Positive-mode LC-MS metabolite profile of date palm (Phoenix dactylifera) fruit from many varieties

Mature date fruits were analysed as whole fruits, peel and flesh together. They came from over a hundred varieties collected in 14 countries, some bought dried at market and others picked fresh from the palm. Extracts were run by reversed-phase liquid chromatography–tandem mass spectrometry in positive ion mode, which favours amino acids, nucleosides, amines and similar basic compounds.

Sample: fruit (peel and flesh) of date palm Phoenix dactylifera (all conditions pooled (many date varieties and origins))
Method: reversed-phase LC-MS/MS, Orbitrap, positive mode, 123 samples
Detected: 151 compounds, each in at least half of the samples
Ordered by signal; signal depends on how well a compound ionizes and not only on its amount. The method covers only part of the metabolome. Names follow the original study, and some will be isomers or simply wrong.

Proline; Adenine; Choline; 2-Piperidinone: detected in 62 of 123; Phenylalanine; GABA; Pipecolic acid; Nicotinic acid.
Pantothenic acid; Guanosine; Glutathione disulfide: detected in 112 of 123; Tyrosine; Valine; Phytosphingosine; N-Acetylarginine; Isoleucine.
2-Aminoadipic acid; Uracil; Betaine; Nicotinic acid riboside (tentative); Glutamine; Cytidine; Adenosine; Leucine.
Arginine: detected in 122 of 123; LPC 16:0; Pyroglutamine (tentative); Sorbitol or Mannitol: detected in 71 of 123; 5-Hydroxymethylfurfural: detected in 108 of 123; 4-Guanidinobutanoic acid; N-Acetylglutamine; 2'-O-Methyladenosine.
Aspartic acid; Glycerophosphocholine: detected in 120 of 123; Serotonin: detected in 115 of 123; Xanthine; N-Acetylproline; Tryptophan; Syringaldehyde; Citrulline: detected in 105 of 123.
Threonine; Isoferulic acid; Pyridoxine; Glutamic acid; N-Acetyl-3-methylhistidine (tentative); S-Methylglutathione: detected in 119 of 123; 3,4,5-Trimethoxycinnamic acid; gamma-Glutamylglutamine: detected in 116 of 123.
5-Aminovaleric acid: detected in 117 of 123; N6-Methyladenosine; N-Acetylasparagine: detected in 122 of 123; N6-Carbamoylthreonyladenosine; 7-Methylguanosine; LPC 18:0: detected in 122 of 123; N2,N2-Dimethylguanosine: detected in 112 of 123; trans-4-Hydroxyproline: detected in 122 of 123.
1-Methyladenosine; N-Acetylhistidine; Sinapaldehyde; Rutin: detected in 122 of 123; ADMA or SDMA: detected in 119 of 123; 3-Hydroxyisovalerylcarnitine: detected in 120 of 123; 1-Methylguanosine; Quercetin 3-glucoside: detected in 121 of 123.
LPC 18:1: detected in 117 of 123; Guanine: detected in 122 of 123; Phenethylamine or 1-Phenylethylamine; Nicotinamide: detected in 120 of 123; gamma-Glutamylphenylalanine: detected in 119 of 123; LPC 16:0 (tentative): detected in 99 of 123; N6,N6-Dimethyladenosine: detected in 122 of 123; Xanthosine.
N-Methylproline: detected in 122 of 123; Sphinganine; N2-Methylguanosine: detected in 71 of 123; N-Acetylalanine; 2',3'-Cyclic AMP: detected in 109 of 123; Stearoyl ethanolamide; 4-Acetamidobutanoic acid: detected in 119 of 123; gamma-Glutamylalanine.
Sphingosine; LPC 18:2: detected in 91 of 123; LPC 17:0: detected in 103 of 123; 2',3'-Cyclic GMP: detected in 109 of 123; 3,4-Dimethoxycinnamic acid: detected in 114 of 123; Tiglylglycine: detected in 117 of 123; N-Acetyl-1-methylhistidine (tentative): detected in 113 of 123; 7-Methylguanine: detected in 107 of 123.
N-Acetylleucine; 1-Aminocyclopentanecarboxylic acid; gamma-Glutamylvaline: detected in 106 of 123; N-Acetylvaline; gamma-Glutamylleucine: detected in 108 of 123; N6-Acetyllysine: detected in 109 of 123; LPC 18:1 (tentative): detected in 67 of 123; Lysine: detected in 62 of 123.
2'-AMP: detected in 104 of 123; Coniferyl aldehyde: detected in 62 of 123; 1-Methyladenine: detected in 119 of 123; N-Acetylputrescine: detected in 95 of 123; Serylleucine: detected in 71 of 123; Loganic acid; Procyanidin B2: detected in 84 of 123; Glycylproline: detected in 105 of 123.
Asparagylleucine: detected in 71 of 123; Epicatechin: detected in 99 of 123; LPC 15:0 (tentative): detected in 62 of 123; gamma-Glutamylisoleucine (tentative): detected in 109 of 123; Riboflavin: detected in 117 of 123; gamma-Glutamyl-2-aminobutyric acid: detected in 106 of 123; Luteolin 7-glucoside: detected in 107 of 123; N-Acetylglutamic acid: detected in 118 of 123.
LPC 18:0 (tentative): detected in 82 of 123; Histidylleucine: detected in 67 of 123; N-Acetylisoleucine; Threonylleucine: detected in 71 of 123; Nicotinamide riboside (tentative): detected in 66 of 123; Phosphocholine: detected in 72 of 123; Pyridoxal: detected in 122 of 123; N-Acetylserine: detected in 71 of 123.
gamma-Glutamyltryptophan: detected in 89 of 123; Valylvaline: detected in 70 of 123; Glycylleucine: detected in 67 of 123; Alanylleucine: detected in 68 of 123; Glutaminylleucine: detected in 68 of 123; Valylthreonine: detected in 70 of 123; Asparagylvaline: detected in 63 of 123; Valylglutamic acid: detected in 66 of 123.
Valylleucine: detected in 70 of 123; Valylisoleucine: detected in 70 of 123; Leu-Pro: detected in 71 of 123; Tyramine: detected in 64 of 123; Naringenin: detected in 114 of 123; Serylvaline: detected in 63 of 123; Gly-Phe: detected in 70 of 123; Threonylvaline: detected in 69 of 123.
AMP: detected in 64 of 123; Serylthyrosine: detected in 64 of 123; Isovitexin: detected in 93 of 123; N-Acetyltryptophan: detected in 102 of 123; Threonylphenylalanine: detected in 66 of 123; Alanylisoleucine: detected in 66 of 123; Tyrosylisoleucine: detected in 71 of 123; Serylisoleucine (tentative): detected in 64 of 123.
Alanyltryptophan: detected in 65 of 123; Thr-Ile: detected in 66 of 123; Naringenin 7-glucoside: detected in 91 of 123; Alanylphenylalanine: detected in 67 of 123; Leucylmethionine: detected in 69 of 123; Isoleucylvaline: detected in 68 of 123; Valylphenylalanine: detected in 65 of 123.

Proline, adenine and choline give the strongest signals, followed by amino acids such as phenylalanine, GABA and tyrosine. Many gamma-glutamyl and other dipeptides, modified nucleosides and flavonoid glycosides such as rutin and quercetin 3-glucoside appear further down. Because ionization efficiency differs widely between compounds, the order reflects detector response rather than true amounts.